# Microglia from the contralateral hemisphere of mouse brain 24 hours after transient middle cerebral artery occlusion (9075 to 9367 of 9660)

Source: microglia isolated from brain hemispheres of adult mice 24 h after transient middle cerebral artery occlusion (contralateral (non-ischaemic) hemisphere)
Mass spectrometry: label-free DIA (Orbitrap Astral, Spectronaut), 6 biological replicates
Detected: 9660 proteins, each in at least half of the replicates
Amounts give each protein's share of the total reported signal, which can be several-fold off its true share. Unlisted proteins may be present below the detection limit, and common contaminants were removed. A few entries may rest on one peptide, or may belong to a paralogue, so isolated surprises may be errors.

Ajm1 (Apical junction component 1 homolog): 1.5 ppm, found in 5 of 6; Cd200r1 (Cell surface glycoprotein CD200 receptor 1): 1.5 ppm; Baalc (Brain and acute leukemia cytoplasmic protein): 1.5 ppm, found in 4 of 6; Serpina1e (Alpha-1-antitrypsin 1-5): 1.4 ppm, found in 5 of 6; Frmd6 (FERM domain-containing protein 6): 1.4 ppm, found in 4 of 6; Eps8l1 (Epidermal growth factor receptor kinase substrate 8-like protein 1): 1.4 ppm; Cldn10 (Claudin-10): 1.4 ppm, found in 3 of 6; Megf10 (Multiple epidermal growth factor-like domains protein 10): 1.4 ppm; Kctd6 (BTB/POZ domain-containing protein KCTD6): 1.4 ppm; Kcna1 (Potassium voltage-gated channel subfamily A member 1): 1.4 ppm; Jag1 (Protein jagged-1): 1.4 ppm, found in 4 of 6; Sugp2 (SURP and G-patch domain-containing protein 2): 1.4 ppm; Ggnbp2 (Gametogenetin-binding protein 2): 1.4 ppm, found in 5 of 6; Zbtb44 (Zinc finger and BTB domain-containing protein 44): 1.4 ppm; Pkp2 (Plakophilin-2): 1.4 ppm, found in 3 of 6; Atg13 (Autophagy-related protein 13): 1.4 ppm; Sc5d (Lathosterol oxidase): 1.4 ppm, found in 3 of 6; Syn3 (Synapsin-3): 1.4 ppm, found in 5 of 6; Orc2 (Origin recognition complex subunit 2): 1.4 ppm; Nfx1 (Transcriptional repressor NF-X1): 1.4 ppm; Znf394 (Zinc finger protein 394): 1.4 ppm; Jmy (Junction-mediating and -regulatory protein): 1.4 ppm; Cth (Cystathionine gamma-lyase): 1.4 ppm; Rnf149 (E3 ubiquitin-protein ligase RNF149): 1.4 ppm; Helz2 (3'-5' exoribonuclease HELZ2): 1.4 ppm, found in 5 of 6; Cntn4 (Contactin-4): 1.4 ppm, found in 4 of 6; Scmh1 (Polycomb protein SCMH1): 1.4 ppm; Jade1 (Protein Jade-1): 1.4 ppm, found in 4 of 6; Tsen15 (tRNA-splicing endonuclease subunit Sen15): 1.4 ppm; Srxn1 (Sulfiredoxin-1): 1.4 ppm.
Adamts2 (A disintegrin and metalloproteinase with thrombospondin motifs 2): 1.4 ppm; Bcl6 (B-cell lymphoma 6 protein homolog): 1.4 ppm, found in 5 of 6; Klf6 (Krueppel-like factor 6): 1.4 ppm; Il4r (Interleukin-4 receptor subunit alpha): 1.4 ppm; Mars2 (Methionine--tRNA ligase, mitochondrial): 1.4 ppm; Cep44 (Centrosomal protein of 44 kDa): 1.4 ppm; Fam185a (Protein FAM185A): 1.4 ppm; P18528 (Ig heavy chain V region 6.96): 1.4 ppm, found in 4 of 6; Cby1 (Protein chibby homolog 1): 1.4 ppm, found in 4 of 6; Phc1 (Polyhomeotic-like protein 1): 1.4 ppm; Zxdb (Zinc finger X-linked protein ZXDB): 1.4 ppm, found in 3 of 6; Shroom3 (Protein Shroom3): 1.4 ppm, found in 4 of 6; Sfi1 (Protein SFI1 homolog): 1.4 ppm, found in 4 of 6; Hide1 (Protein HIDE1): 1.4 ppm; Tram2 (Translocating chain-associated membrane protein 2): 1.4 ppm, found in 4 of 6; Oxt (Oxytocin-neurophysin 1): 1.4 ppm, found in 4 of 6; Uck2 (Uridine-cytidine kinase 2): 1.4 ppm, found in 3 of 6; Fut9 (4-galactosyl-N-acetylglucosaminide 3-alpha-L-fucosyltransferase 9): 1.4 ppm, found in 3 of 6; Styxl2 (Serine/threonine/tyrosine-interacting-like protein 2): 1.4 ppm, found in 4 of 6; Cacna1a (Voltage-dependent P/Q-type calcium channel subunit alpha-1A): 1.4 ppm, found in 5 of 6; Gfod2 (Glucose-fructose oxidoreductase domain-containing protein 2): 1.4 ppm; Chl1 (Neural cell adhesion molecule L1-like protein): 1.4 ppm, found in 3 of 6; Znf526 (Zinc finger protein 526): 1.4 ppm, found in 4 of 6; Eral1 (GTPase Era, mitochondrial): 1.4 ppm; Pex2 (Peroxisome biogenesis factor 2): 1.4 ppm, found in 5 of 6; Sh2d5 (SH2 domain-containing protein 5): 1.4 ppm, found in 5 of 6; Gabbr2 (Gamma-aminobutyric acid type B receptor subunit 2): 1.3 ppm, found in 5 of 6; Cfap57 (Cilia- and flagella-associated protein 57): 1.3 ppm, found in 5 of 6; Cox6b2 (Cytochrome c oxidase subunit 6B2): 1.3 ppm, found in 4 of 6; Nme9 (Thioredoxin domain-containing protein 6): 1.3 ppm, found in 4 of 6.
Cpne8 (Copine-8): 1.3 ppm; Pycr1 (Pyrroline-5-carboxylate reductase 1, mitochondrial): 1.3 ppm; Abl1 (Tyrosine-protein kinase ABL1): 1.3 ppm; P4ha2 (Prolyl 4-hydroxylase subunit alpha-2): 1.3 ppm; Urgcp (Up-regulator of cell proliferation): 1.3 ppm; Rc3h2 (Roquin-2): 1.3 ppm; Mrpl52 (Large ribosomal subunit protein mL52): 1.3 ppm, found in 4 of 6; Rnft1 (E3 ubiquitin-protein ligase RNFT1): 1.3 ppm, found in 4 of 6; Arhgef25 (Rho guanine nucleotide exchange factor 25): 1.3 ppm; Stard8 (StAR-related lipid transfer protein 8): 1.3 ppm, found in 5 of 6; Fem1aa (Protein fem-1 homolog A-A): 1.3 ppm; Lsm14b (Protein LSM14 homolog B): 1.3 ppm; Pdpn (Podoplanin): 1.3 ppm, found in 4 of 6; Plau (Urokinase-type plasminogen activator): 1.3 ppm, found in 4 of 6; Ltv1 (Protein LTV1 homolog): 1.3 ppm; Dop1b (Protein DOP1B): 1.3 ppm; Mrm3 (rRNA methyltransferase 3, mitochondrial): 1.3 ppm; Vmac (Vimentin-type intermediate filament-associated coiled-coil protein): 1.3 ppm; Spint2 (Kunitz-type protease inhibitor 2): 1.3 ppm, found in 3 of 6; Tnfrsf1a (Tumor necrosis factor receptor superfamily member 1A): 1.3 ppm; Zxdc (Zinc finger protein ZXDC): 1.3 ppm, found in 5 of 6; Nsd2 (Histone-lysine N-methyltransferase NSD2): 1.3 ppm; Tnfrsf21 (Tumor necrosis factor receptor superfamily member 21): 1.3 ppm; Kcnma1 (Calcium-activated potassium channel subunit alpha-1): 1.3 ppm, found in 5 of 6; Ing2 (Inhibitor of growth protein 2): 1.3 ppm, found in 4 of 6; Bcor (BCL-6 corepressor): 1.3 ppm; Ltbp3 (Latent-transforming growth factor beta-binding protein 3): 1.3 ppm; Myom1 (Myomesin-1): 1.3 ppm; Rnf6 (E3 ubiquitin-protein ligase RNF6): 1.3 ppm; Dhrs13 (Dehydrogenase/reductase SDR family member 13): 1.3 ppm.
Pard3b (Partitioning defective 3 homolog B): 1.3 ppm; Pop5 (Ribonuclease P/MRP protein subunit POP5): 1.3 ppm; Tefm (Transcription elongation factor, mitochondrial): 1.3 ppm; Paqr5 (Membrane progestin receptor gamma): 1.3 ppm, found in 4 of 6; Slx4ip (Protein SLX4IP): 1.3 ppm; Depdc5 (GATOR1 complex protein DEPDC5): 1.3 ppm; Pde1a (Dual specificity calcium/calmodulin-dependent 3',5'-cyclic nucleotide phosphodiesterase 1A): 1.3 ppm; Tpcn2 (Two pore channel protein 2): 1.3 ppm, found in 3 of 6; Plpp7 (Inactive phospholipid phosphatase 7): 1.3 ppm, found in 3 of 6; Ksr1 (Kinase suppressor of Ras 1): 1.3 ppm; Ntpcr (Cancer-related nucleoside-triphosphatase homolog): 1.3 ppm; Cetn4 (Centrin-4): 1.3 ppm, found in 3 of 6; Nsmaf (Protein FAN): 1.3 ppm; Ice1 (Little elongation complex subunit 1): 1.3 ppm; Rgs7bp (Regulator of G-protein signaling 7-binding protein): 1.2 ppm, found in 4 of 6; Nrros (Transforming growth factor beta activator LRRC33): 1.2 ppm; Topors (E3 ubiquitin-protein ligase Topors): 1.2 ppm, found in 4 of 6; Slc39a1 (Zinc transporter ZIP1): 1.2 ppm, found in 4 of 6; Tulp4 (Tubby-related protein 4): 1.2 ppm, found in 4 of 6; Ptafr (Platelet-activating factor receptor): 1.2 ppm, found in 5 of 6; Alkbh2 (DNA oxidative demethylase ALKBH2): 1.2 ppm, found in 5 of 6; Desi2 (Deubiquitinase DESI2): 1.2 ppm, found in 5 of 6; Cldn12 (Claudin-12): 1.2 ppm, found in 4 of 6; Amz1 (Archaemetzincin-1): 1.2 ppm, found in 5 of 6; Cdadc1 (Cytidine and dCMP deaminase domain-containing protein 1): 1.2 ppm; B4galt7 (Beta-1,4-galactosyltransferase 7): 1.2 ppm; Sgsm1 (Small G protein signaling modulator 1): 1.2 ppm, found in 5 of 6; Mmp12 (Macrophage metalloelastase): 1.2 ppm, found in 3 of 6; Rhbdf1 (Inactive rhomboid protein 1): 1.2 ppm; Synpo2 (Synaptopodin-2): 1.2 ppm.
Ncoa7 (Nuclear receptor coactivator 7): 1.2 ppm; Clstn3 (Calsyntenin-3): 1.2 ppm; Ino80 (Chromatin-remodeling ATPase INO80): 1.2 ppm; Ptp4a3 (Protein tyrosine phosphatase type IVA 3): 1.2 ppm; Zcchc2 (Zinc finger CCHC domain-containing protein 2): 1.2 ppm; Gga2 (ADP-ribosylation factor-binding protein GGA2): 1.2 ppm; Klra2 (Killer cell lectin-like receptor 2): 1.2 ppm, found in 3 of 6; Mug1 (Murinoglobulin-1): 1.2 ppm; Rbm18 (Probable RNA-binding protein 18): 1.2 ppm, found in 5 of 6; Agap2 (Arf-GAP with GTPase, ANK repeat and PH domain-containing protein 2): 1.2 ppm; Shb (SH2 domain-containing adapter protein B): 1.2 ppm; Nog (Noggin): 1.2 ppm, found in 5 of 6; Syt7 (Synaptotagmin-7): 1.2 ppm; Helz (Probable helicase with zinc finger domain): 1.2 ppm; Myoz3 (Myozenin-3): 1.2 ppm, found in 5 of 6; Dhx40 (Probable ATP-dependent RNA helicase DHX40): 1.2 ppm; Mthfsd (Methenyltetrahydrofolate synthase domain-containing protein): 1.2 ppm; Bmf (Bcl-2-modifying factor): 1.2 ppm, found in 4 of 6; Dnajb13 (DnaJ homolog subfamily B member 13): 1.2 ppm, found in 4 of 6; Fosb (Protein FosB): 1.2 ppm; Znf580 (Zinc finger protein 580): 1.2 ppm, found in 4 of 6; Uxt (Protein UXT): 1.2 ppm, found in 4 of 6; Ulk4 (Serine/threonine-protein kinase ULK4): 1.2 ppm, found in 4 of 6; Ripor1 (Rho family-interacting cell polarization regulator 1): 1.2 ppm; Bst1 (ADP-ribosyl cyclase/cyclic ADP-ribose hydrolase 2): 1.2 ppm; Tex9 (Testis-expressed protein 9): 1.2 ppm, found in 4 of 6; Arhgap6 (Rho GTPase-activating protein 6): 1.2 ppm, found in 3 of 6; Mtfr1 (Mitochondrial fission regulator 1): 1.2 ppm, found in 5 of 6; Rassf3 (Ras association domain-containing protein 3): 1.2 ppm; Spon1 (Spondin-1): 1.2 ppm.
Fbn1 (Fibrillin-1): 1.2 ppm; Dnai2 (Dynein axonemal intermediate chain 2): 1.2 ppm, found in 4 of 6; Atr (Serine/threonine-protein kinase ATR): 1.2 ppm; Rapgef3 (Rap guanine nucleotide exchange factor 3): 1.2 ppm, found in 5 of 6; Ubtd1 (Ubiquitin domain-containing protein 1): 1.2 ppm; Ralyl (RNA-binding Raly-like protein): 1.2 ppm, found in 3 of 6; Asb6 (Ankyrin repeat and SOCS box protein 6): 1.2 ppm, found in 4 of 6; Lrch2 (Leucine-rich repeat and calponin homology domain-containing protein 2): 1.2 ppm, found in 5 of 6; Zdhhc6 (Palmitoyltransferase ZDHHC6): 1.2 ppm; Rangrf (Ran guanine nucleotide release factor): 1.1 ppm, found in 4 of 6; Mettl4 (N(6)-adenine-specific methyltransferase METTL4): 1.1 ppm, found in 3 of 6; Camk2n1 (Calcium/calmodulin-dependent protein kinase II inhibitor 1): 1.1 ppm; Srpk3 (SRSF protein kinase 3): 1.1 ppm; Zmiz2 (Zinc finger MIZ domain-containing protein 2): 1.1 ppm, found in 4 of 6; Rxylt1 (Ribitol-5-phosphate xylosyltransferase 1): 1.1 ppm; Nav1 (Neuron navigator 1): 1.1 ppm; Usp28 (Ubiquitin carboxyl-terminal hydrolase 28): 1.1 ppm; Ankrd40 (Ankyrin repeat domain-containing protein 40): 1.1 ppm; Zmynd10 (Zinc finger MYND domain-containing protein 10): 1.1 ppm, found in 5 of 6; Pank1 (Pantothenate kinase 1): 1.1 ppm; Srek1ip1 (Protein SREK1IP1): 1.1 ppm, found in 4 of 6; Tpbgl (Trophoblast glycoprotein-like): 1.1 ppm, found in 5 of 6; Crabp2 (Cellular retinoic acid-binding protein 2): 1.1 ppm, found in 3 of 6; Hao2 (2-Hydroxyacid oxidase 2): 1.1 ppm, found in 3 of 6; Nrif1 (Neurotrophin receptor-interacting factor 1): 1.1 ppm, found in 5 of 6; Zc3h3 (Zinc finger CCCH domain-containing protein 3): 1.1 ppm, found in 4 of 6; C5ar2 (C5a anaphylatoxin chemotactic receptor 2): 1.1 ppm; Zic2 (Zinc finger protein ZIC 2): 1.1 ppm, found in 5 of 6; Laptm5 (Lysosomal-associated transmembrane protein 5): 1.1 ppm, found in 5 of 6; Plxdc1 (Plexin domain-containing protein 1): 1.1 ppm, found in 3 of 6.
Znf335 (Zinc finger protein 335): 1.1 ppm; Slc67a1 (Solute carrier family 22 member 18): 1.1 ppm; Arhgap24 (Rho GTPase-activating protein 24): 1.1 ppm; Appbp2 (Amyloid protein-binding protein 2): 1.1 ppm; Rlim (E3 ubiquitin-protein ligase RLIM): 1.1 ppm; Adamdec1 (ADAM DEC1): 1.1 ppm, found in 3 of 6; Clec11a (C-type lectin domain family 11 member A): 1.1 ppm, found in 5 of 6; Mapkbp1 (Mitogen-activated protein kinase-binding protein 1): 1.1 ppm; Sidt1 (SID1 transmembrane family member 1): 1.1 ppm, found in 4 of 6; Npat (Protein NPAT): 1.1 ppm; Sppl2b (Signal peptide peptidase-like 2B): 1.1 ppm, found in 4 of 6; Kdm5b (Lysine-specific demethylase 5B): 1.1 ppm; G6pc3 (Glucose-6-phosphatase 3): 1.1 ppm, found in 5 of 6; Tigd2 (Tigger transposable element-derived protein 2): 1.1 ppm; Tab3 (TGF-beta-activated kinase 1 and MAP3K7-binding protein 3): 1.1 ppm; Dand5 (DAN domain family member 5): 1.1 ppm, found in 3 of 6; Rpp21 (Ribonuclease P protein subunit p21): 1.1 ppm; Trpc4ap (Short transient receptor potential channel 4-associated protein): 1.1 ppm; Q9CPS8 (Small membrane A-kinase anchor protein): 1.1 ppm; Fbxl3 (F-box/LRR-repeat protein 3): 1.1 ppm; Q149G0 (UPF0561 protein C2orf68 homolog): 1.1 ppm, found in 4 of 6; Eef1akmt4-Ece2 (EEF1AKMT4-ECE2 readthrough transcript protein): 1.1 ppm; Rgp1 (RAB6A-GEF complex partner protein 2): 1.1 ppm; Sfxn4 (Sideroflexin-4): 1.1 ppm, found in 4 of 6; Tef (Thyrotroph embryonic factor): 1.1 ppm, found in 3 of 6; Spag1 (Sperm-associated antigen 1): 1.1 ppm; Msrb1 (Methionine-R-sulfoxide reductase B1): 1.1 ppm, found in 4 of 6; St3gal4 (CMP-N-acetylneuraminate-beta-galactosamide-alpha-2,3-sialyltransferase 4): 1 ppm; Slc35b3 (Adenosine 3'-phospho 5'-phosphosulfate transporter 2): 1 ppm, found in 4 of 6; Mast4 (Microtubule-associated serine/threonine-protein kinase 4): 1 ppm.
Tamalin (General receptor for phosphoinositides 1-associated scaffold protein): 1 ppm, found in 4 of 6; Mtf1 (Metal regulatory transcription factor 1): 1 ppm; Ambra1 (Activating molecule in BECN1-regulated autophagy protein 1): 1 ppm; Primpol (DNA-directed primase/polymerase protein): 1 ppm, found in 3 of 6; Ticam2 (TIR domain-containing adapter molecule 2): 1 ppm, found in 4 of 6; Tob2 (Protein Tob2): 1 ppm, found in 5 of 6; Jade3 (Protein Jade-3): 1 ppm; Il10rb (Interleukin-10 receptor subunit beta): 1 ppm; Mbd6 (Methyl-CpG-binding domain protein 6): 1 ppm; Znf8 (Zinc finger protein 8): 1 ppm; Tmem263 (Transmembrane protein 263): 1 ppm; Sirt4 (NAD-dependent protein lipoamidase sirtuin-4, mitochondrial): 1 ppm; Smyd4 (Protein-lysine N-methyltransferase SMYD4): 1 ppm, found in 4 of 6; Rwdd2a (RWD domain-containing protein 2A): 1 ppm, found in 5 of 6; Prickle2 (Prickle-like protein 2): 1 ppm, found in 4 of 6; Cep112 (Centrosomal protein of 112 kDa): 1 ppm; Fhip2b (FHF complex subunit HOOK-interacting protein 2B): 1 ppm, found in 3 of 6; Zfp41 (Zinc finger protein 41): 1 ppm, found in 4 of 6; Iqce (IQ domain-containing protein E): 0.99 ppm; Dusp14 (Dual specificity protein phosphatase 14): 0.99 ppm, found in 3 of 6; Slc13a5 (Na(+)/citrate cotransporter): 0.99 ppm, found in 3 of 6; Ttf1 (Transcription termination factor 1): 0.99 ppm; Oit3 (Oncoprotein-induced transcript 3 protein): 0.99 ppm; Tmem269 (Transmembrane protein 269): 0.99 ppm, found in 4 of 6; Pi4k2b (Phosphatidylinositol 4-kinase type 2-beta): 0.99 ppm, found in 3 of 6; Decr2 (Peroxisomal 2,4-dienoyl-CoA reductase [(3E)-enoyl-CoA-producing]): 0.99 ppm; Tspyl4 (Testis-specific Y-encoded-like protein 4): 0.99 ppm, found in 4 of 6; Lrrc46 (Leucine-rich repeat-containing protein 46): 0.98 ppm, found in 3 of 6; Jph1 (Junctophilin-1): 0.98 ppm, found in 5 of 6; B3GNT2 (N-acetyllactosaminide beta-1,3-N-acetylglucosaminyltransferase 2): 0.98 ppm, found in 5 of 6.
Hapln4 (Hyaluronan and proteoglycan link protein 4): 0.98 ppm, found in 3 of 6; Fsd1 (Fibronectin type III and SPRY domain-containing protein 1): 0.97 ppm, found in 4 of 6; Evi2a (Protein EVI2A): 0.97 ppm; Efhb (EF-hand domain-containing family member B): 0.97 ppm, found in 5 of 6; Txndc16 (Thioredoxin domain-containing protein 16): 0.97 ppm; Diras1 (GTP-binding protein Di-Ras1): 0.97 ppm, found in 3 of 6; Sinhcaf (SIN3-HDAC complex-associated factor): 0.97 ppm, found in 3 of 6; Rundc1 (RUN domain-containing protein 1): 0.96 ppm, found in 4 of 6; Col14a1 (Collagen alpha-1(XIV) chain): 0.96 ppm, found in 4 of 6; Ccdc15 (Coiled-coil domain-containing protein 15): 0.95 ppm; Apbb1 (Amyloid beta precursor protein binding family B member 1): 0.95 ppm; Mup2 (Major urinary protein 2): 0.95 ppm, found in 4 of 6; Rnf187 (E3 ubiquitin-protein ligase RNF187): 0.94 ppm, found in 5 of 6; Adrb2 (Beta-2 adrenergic receptor): 0.94 ppm, found in 5 of 6; Aopep (Aminopeptidase O): 0.94 ppm, found in 3 of 6; Galnt16 (Polypeptide N-acetylgalactosaminyltransferase 16): 0.94 ppm; Pmch (Pro-MCH): 0.93 ppm, found in 4 of 6; Gch1 (GTP cyclohydrolase 1): 0.93 ppm, found in 3 of 6; Masp2 (Mannan-binding lectin serine protease 2): 0.92 ppm, found in 4 of 6; Skil (Ski-like protein): 0.92 ppm; Pcnx3 (Pecanex-like protein 3): 0.92 ppm; Ube3b (Ubiquitin-protein ligase E3B): 0.91 ppm; Ak5 (Adenylate kinase isoenzyme 5): 0.91 ppm, found in 4 of 6; Oasl2 (2'-5'-oligoadenylate synthase-like protein 2): 0.91 ppm, found in 3 of 6; Slc11a2 (Natural resistance-associated macrophage protein 2): 0.91 ppm; Atf6b (Cyclic AMP-dependent transcription factor ATF-6 beta): 0.91 ppm, found in 4 of 6; Cox11 (Cytochrome c oxidase assembly protein COX11, mitochondrial): 0.91 ppm; Ndor1 (NADPH-dependent diflavin oxidoreductase 1): 0.9 ppm, found in 5 of 6; Znf608 (Zinc finger protein 608): 0.9 ppm; Mapk13 (Mitogen-activated protein kinase 13): 0.89 ppm, found in 3 of 6.
Dlgap3 (Disks large-associated protein 3): 0.89 ppm, found in 3 of 6; Cachd1 (VWFA and cache domain-containing protein 1): 0.88 ppm, found in 3 of 6; Ankrd13d (Ankyrin repeat domain-containing protein 13D): 0.88 ppm, found in 5 of 6; Rnf180 (E3 ubiquitin-protein ligase RNF180): 0.88 ppm, found in 4 of 6; Olfml2b (Olfactomedin-like protein 2B): 0.88 ppm, found in 4 of 6; Wfdc21 (Protein Wfdc21): 0.88 ppm, found in 3 of 6; Fmn1 (Formin-1): 0.87 ppm, found in 3 of 6; Sult4a1 (Sulfotransferase 4A1): 0.87 ppm, found in 5 of 6; Nsg1 (Neuronal vesicle trafficking-associated protein 1): 0.87 ppm, found in 3 of 6; Homez (Homeobox and leucine zipper protein Homez): 0.86 ppm, found in 5 of 6; Setx (Probable helicase senataxin): 0.86 ppm, found in 5 of 6; Zfp3 (Zinc finger protein 3): 0.86 ppm, found in 4 of 6; Spindoc (Spindlin interactor and repressor of chromatin-binding protein): 0.85 ppm; Zc3h12a (Endoribonuclease ZC3H12A): 0.85 ppm, found in 5 of 6; Iqcb1 (IQ calmodulin-binding motif-containing protein 1): 0.85 ppm; Slc45a4 (Solute carrier family 45 member 4): 0.85 ppm, found in 3 of 6; Dlc1 (Rho GTPase-activating protein 7): 0.85 ppm; Snx25 (Sorting nexin-25): 0.84 ppm, found in 4 of 6; Lsm11 (U7 snRNA-associated Sm-like protein LSm11): 0.84 ppm, found in 3 of 6; Foxc1 (Forkhead box protein C1): 0.84 ppm, found in 5 of 6; Lpar6 (Lysophosphatidic acid receptor 6): 0.84 ppm, found in 3 of 6; Btbd9 (BTB/POZ domain-containing protein 9): 0.84 ppm; Spsb2 (SPRY domain-containing SOCS box protein 2): 0.84 ppm, found in 4 of 6.